**RRM domain-containing protein (POLDIP3) in Cavia porcellus**

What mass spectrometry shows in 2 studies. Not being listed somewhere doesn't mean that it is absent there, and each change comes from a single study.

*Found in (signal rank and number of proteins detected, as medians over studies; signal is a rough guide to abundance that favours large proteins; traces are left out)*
• retina	rank 1300 of 6600 (1 study)
• choroid	rank 2900 of 6700 (1 study)
• sclera	rank 2800 of 6100 (1 study)

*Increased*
• left ventricle free wall of guinea pig hearts | aortic constriction plus isoproterenol heart failure vs sham control | 1.4× (n=4)